## FUS interactors in arsenite-stressed wild-type human induced pluripotent stem cells

Sodium arsenite causes oxidative stress and triggers stress granules, cytoplasmic RNA–protein condensates into which FUS can be recruited. Wild-type human iPSCs were exposed to arsenite, and endogenous FUS was then immunoprecipitated with an anti-FUS antibody. An anti-Flag pull-down from the same lysate serves as the background control.

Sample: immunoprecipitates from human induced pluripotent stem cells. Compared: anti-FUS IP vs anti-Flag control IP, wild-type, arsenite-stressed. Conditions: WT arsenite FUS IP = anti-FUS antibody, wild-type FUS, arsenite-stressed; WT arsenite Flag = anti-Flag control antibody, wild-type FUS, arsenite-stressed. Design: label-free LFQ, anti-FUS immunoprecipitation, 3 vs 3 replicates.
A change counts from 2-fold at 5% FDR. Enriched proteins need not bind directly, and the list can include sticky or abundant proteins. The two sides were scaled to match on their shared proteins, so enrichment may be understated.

Of 482 proteins compared, 58 were enriched.

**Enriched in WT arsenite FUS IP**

| gene | protein | factor |
| --- | --- | --- |
| FUS | RNA-binding protein FUS | 2000× |
| DDX1 | ATP-dependent RNA helicase DDX1 | 25× |
| SNRNP70 | U1 small nuclear ribonucleoprotein 70 kDa | 18× |
| HNRNPH3 | Heterogeneous nuclear ribonucleoprotein H3 | 8.2× |
| TAF15 | TATA-binding protein-associated factor 2N | 7.8× |
| SNRPD3 | Small nuclear ribonucleoprotein Sm D3 | 7.6× |
| TARDBP | TAR DNA-binding protein 43 | 7.5× |
| SF3B3 | Splicing factor 3B subunit 3 | 6.2× |
| HNRNPA3 | Heterogeneous nuclear ribonucleoprotein A3 | 5.6× |
| HNRNPAB | Heterogeneous nuclear ribonucleoprotein A/B | 5.5× |
| HNRNPUL1 | Heterogeneous nuclear ribonucleoprotein U-like protein 1 | 5× |
| ILF2 | Interleukin enhancer-binding factor 2 | 4.9× |
| RTCB | RNA-splicing ligase RtcB homolog | 4.9× |
| HNRNPA2B1 | Heterogeneous nuclear ribonucleoproteins A2/B1 | 4.5× |
| HNRNPDL | Heterogeneous nuclear ribonucleoprotein D-like | 4.4× |
| HNRNPR | Heterogeneous nuclear ribonucleoprotein R | 4.2× |
| RALY | RNA-binding protein Raly | 4× |
| EFTUD2 | 116 kDa U5 small nuclear ribonucleoprotein component | 3.7× |
| KHDRBS1 | KH domain-containing, RNA-binding, signal transduction-associated protein 1 | 3.7× |
| HNRNPD | Heterogeneous nuclear ribonucleoprotein D0 | 3.7× |
| HNRNPA1/HNRNPA1L2 | Heterogeneous nuclear ribonucleoprotein A1 | 3.5× |
| ILF3 | Interleukin enhancer-binding factor 3 | 3.5× |
| PRPF8 | Pre-mRNA-processing-splicing factor 8 | 3.3× |
| PRPF19 | Pre-mRNA-processing factor 19 | 2.9× |
| CDC5L | Cell division cycle 5-like protein | 2.9× |
| HNRNPK | Heterogeneous nuclear ribonucleoprotein K | 2.5× |
| HNRNPL | Heterogeneous nuclear ribonucleoprotein L | 2.4× |
| L1TD1 | LINE-1 type transposase domain-containing protein 1 | 2.3× |

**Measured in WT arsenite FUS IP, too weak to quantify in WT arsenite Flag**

| gene | protein name | replicates detected |
| --- | --- | --- |
| SNRPD2 | Small nuclear ribonucleoprotein Sm D2 | 3/3 |
| SNRPA | U1 small nuclear ribonucleoprotein A | 3/3 |
| SNRPD1 | Small nuclear ribonucleoprotein Sm D1 | 3/3 |
| AHCY | Adenosylhomocysteinase | 3/3 |
| ZW10 | Centromere/kinetochore protein zw10 homolog | 3/3 |
| MOV10 | Helicase MOV-10 | 3/3 |
| SF3B5 | Splicing factor 3B subunit 5 | 3/3 |
| CRNKL1 | Crooked neck-like protein 1 | 3/3 |
| SNRPB2 | U2 small nuclear ribonucleoprotein B'' | 3/3 |
| SNRPC | U1 small nuclear ribonucleoprotein C | 3/3 |
| RTRAF | RNA transcription, translation and transport factor protein | 3/3 |
| XAB2 | Pre-mRNA-splicing factor SYF1 | 3/3 |
| SNRPE | Small nuclear ribonucleoprotein E | 3/3 |
| H2BC4 | Histone H2B type 1-C/E/F/G/I | 3/3 |
| SMN1 | Survival motor neuron protein | 3/3 |
| ACTN1 | Alpha-actinin-1 | 3/3 |
| PPIL1 | Peptidyl-prolyl cis-trans isomerase-like 1 | 3/3 |
| TUBB3 | Tubulin beta-3 chain | 3/3 |
| CCDC12 | Coiled-coil domain-containing protein 12 | 3/3 |
| ATP5PB | ATP synthase peripheral stalk subunit b, mitochondrial | 3/3 |
| ELAVL1 | ELAV-like protein 1 | 3/3 |
| SNRPG/SNRPGP15 | Small nuclear ribonucleoprotein G | 3/3 |
| ATAD3B | ATPase family AAA domain-containing protein 3B | 3/3 |
| LDHA | L-lactate dehydrogenase A chain | 3/3 |
| SNRPA1 | U2 small nuclear ribonucleoprotein A' | 3/3 |
| PHF5A | PHD finger-like domain-containing protein 5A | 3/3 |
| FADS2 | Acyl-CoA 6-desaturase | 3/3 |
| PRPF3 | U4/U6 small nuclear ribonucleoprotein Prp3 | 3/3 |
| RPLP2 | Large ribosomal subunit protein P2 | 3/3 |
| L1RE1 | LINE-1 retrotransposable element ORF1 protein | 3/3 |

The very large fold for FUS reflects its near-absence from the control pull-down, not an amount ratio. The partners are dominated by the splicing machinery: the U1 snRNP (SNRNP70, SNRPA, SNRPC), the Sm core proteins, SF3B3, PRPF8 and the PRPF19–CDC5L complex with CRNKL1 and XAB2. Many hnRNPs, DDX1 and TDP-43 (TARDBP) are also enriched.